# Ids (Iduronate 2-sulfatase) in Mus musculus

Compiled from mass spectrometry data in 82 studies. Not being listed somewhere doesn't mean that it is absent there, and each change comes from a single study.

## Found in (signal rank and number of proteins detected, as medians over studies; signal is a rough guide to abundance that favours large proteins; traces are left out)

cerebrospinal fluid	no. 300 of 900 (8 studies, middle half 260 to 340)
mast cells	no. 1100 of 6600 (1 study)
pancreatic islets	no. 2100 of 7200 (4 studies, 1300 to 3500)
microglia	no. 1900 of 5500 (6 studies, 1100 to 4100)
primary neurons	no. 2600 of 9200 (1 study)
MIN6 cells	no. 2800 of 8300 (1 study)
alveolar macrophages	no. 2100 of 4000 (1 study)
cultured hippocampal neurons	no. 2200 of 4400 (1 study)
cortical neurons	no. 2600 of 5500 (7 studies, 1400 to 3800)
podocytes	no. 3100 of 7400 (1 study)
cortical cultures (Mus musculus with Human alphaherpesvirus 1)	no. 2400 of 4100 (1 study)
hippocampal CA pyramidal cell layer	no. 2300 of 3800 (1 study)
reprogrammed hepatocytes	no. 2400 of 3800 (1 study)
hippocampal neurons	no. 3400 of 7300 (2 studies, 3300 to 3500)
cortex	no. 3400 of 6700 (1 study)
cerebral cortex	no. 3500 of 7000 (3 studies, 2800 to 5000)
dorsal root ganglion	no. 4000 of 8800 (2 studies, 3100 to 5000)
cortical cultures	no. 2900 of 4200 (1 study)
hippocampus	no. 3700 of 6700 (9 studies, middle half 3400 to 4200)
cortical neurons (Mus musculus with West Nile virus)	no. 3200 of 4800 (1 study)
kidney glomerulus	no. 4300 of 8800 (1 study)
brain	no. 4500 of 7500 (10 studies, middle half 3900 to 4800)
prefrontal cortex	no. 4300 of 6400 (1 study)
lung	no. 4300 of 6300 (3 studies, 3400 to 5100)
splenic red pulp macrophages	no. 4400 of 6400 (1 study)
gonadal adipose tissue	no. 4400 of 6400 (1 study)
striatum	no. 4900 of 7700 (2 studies, 4200 to 5500)
liver	no. 4600 of 6700 (2 studies, 3000 to 6100)
thalamus	no. 5400 of 8800 (1 study)
embryonic fibroblasts	no. 5500 of 8500 (2 studies, 4900 to 6100)

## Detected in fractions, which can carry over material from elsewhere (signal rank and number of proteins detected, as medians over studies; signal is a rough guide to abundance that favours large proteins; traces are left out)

8661 pancreatic cancer cells, culture medium	no. 730 of 2600 (1 study)

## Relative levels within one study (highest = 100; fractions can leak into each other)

cerebral cortex 100, hippocampus 98, cerebellum 44
dorsal root ganglion 100, paw skin 42, sciatic nerve 14, dorsal spinal cord 10
hippocampus 100, frontal cortex 73, olfactory bulb 62, septum 56, down to cerebellum 28
fractions of 4T1 cells: motile vesicles 100, blebbisomes 19, 2800 g pellet 14, large extracellular vesicles 8

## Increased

cytoplasmic fraction of bone marrow cells from INR leukemic mice co-cultured with bone marrow endothelial cells; Compound 27 Elovl1 inhibitor (5 days) vs vehicle: 1.6x (n=3)
cerebrospinal fluid of 3-month-old C57BL/6J mice; pexidartinib (PLX3397) microglia depletion vs untreated control: 2.2x (n=9)
cultured primary mouse mast cells; IgE and IL-4 vs untreated: 1.9x (n=4)
cultured primary mouse mast cells; IL-4 and IL-33 vs untreated: 1.7x (n=4)
cultured primary mouse mast cells; IgE, IL-4 and IL-33 vs untreated: 2.2x (n=4)
neocortex lysate of CD-1 mice; E15.5 vs E14: 1.9x (n=3)
neocortex lysate of CD-1 mice; P0 vs E17: 1.7x (n=3)
pancreatic islets of female mice; beta-cell Vps41 knockout vs floxed control: 1.8x (n=3)
sciatic nerve of C57BL/6J mice; 14-week-old vs 4-week-old females: 1.6x (n=3)

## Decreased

brain of C57BL/6J mice; 4 weeks vs 1 week of age: 2x (n=9)
CD8+ T cells from wild-type mice; CD3/CD28 stimulation for 48 h vs not stimulated, Foxk1 knockout: quantified only in KO unstimulated (n=4)
liver of mice; high-fat diet vs normal chow diet: 2.4x (n=8)
conditioned medium of cultured pancreatic cancer cells derived from KPCP mouse tumors; BB94 vs DMSO: 1.5x (n=3)
primary hepatocytes isolated from liver of adult male C57BL/6NTac mice and 2D-cultured vs liver of adult male C57BL/6NTac mice; 24 h 2D culture of primary hepatocytes vs whole liver: quantified only in Liver (n=8)
sorted male germ cells from mouse testis; zygotene vs leptotene spermatocytes: quantified only in Leptotene (n=3)
subcutaneous white adipose tissue of male C57BL/6J mice; cold (5 °C) vs thermoneutral (30 °C), 3 weeks: 1.7x (n=5)

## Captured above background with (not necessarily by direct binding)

anti-HA pull-downs from immortalized mouse embryonic fibroblasts; LysoTag lysosome IP vs mock IP, wild-type VPS35: 36x (n=6)
anti-HA pull-downs from immortalized mouse embryonic fibroblasts; LysoTag lysosome IP vs mock IP, VPS35 D620N: 27x (n=6)
anti-HA pull-downs from homozygous VPS35 D620N knock-in mouse embryonic fibroblasts; LysoTag lysosome IP vs mock IP: 11x (n=6)

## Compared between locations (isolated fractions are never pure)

extracellular vesicles from mouse 4T1 breast cancer cells; MoVes vs large EVs: 11x higher (n=3)
Mus musculus; dorsal spinal cord vs dorsal root ganglia: 10x lower (n=6)